Title: Myxococcus xanthus Uncharacterized protein (MXAN_0875)

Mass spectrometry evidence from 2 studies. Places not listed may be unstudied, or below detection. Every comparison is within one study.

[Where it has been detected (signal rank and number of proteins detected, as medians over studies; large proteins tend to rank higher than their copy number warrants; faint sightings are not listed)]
* cultured cells — rank 2700 of 4500 (2 studies, 2700 to 2800)

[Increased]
* exponentially growing suspension cultures of Myxococcus xanthus DK1622 in CTT medium; mitomycin C (5 h) vs untreated: 3.1× (n=4)
* exponentially growing suspension cultures of Myxococcus xanthus DK1622 in CTT medium; ddiA deletion vs wild type: 1.5× (n=4)
* exponentially growing suspension cultures of Myxococcus xanthus DK1622 in CTT medium; ddiA deletion vs wild type, both treated with mitomycin C for 5 h: 3.1× (n=4)